## Latent transforming growth factor beta binding protein 2 (LTBP2), Canis lupus [A0A8I3P2C0]

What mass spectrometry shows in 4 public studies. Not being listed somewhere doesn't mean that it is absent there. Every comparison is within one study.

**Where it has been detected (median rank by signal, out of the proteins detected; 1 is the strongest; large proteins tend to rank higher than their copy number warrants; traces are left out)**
mammary tumor: #690 of 2000 (1 study)

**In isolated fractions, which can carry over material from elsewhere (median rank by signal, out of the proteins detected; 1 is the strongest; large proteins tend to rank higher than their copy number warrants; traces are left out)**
adipose-derived mesenchymal stem cells, culture medium: #48 of 580 (2 studies, 38 to 57)

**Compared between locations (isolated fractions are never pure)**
SEC fraction 3 vs SEC fraction 5, in pooled cerebrospinal fluid from dogs: 26x lower (n=3)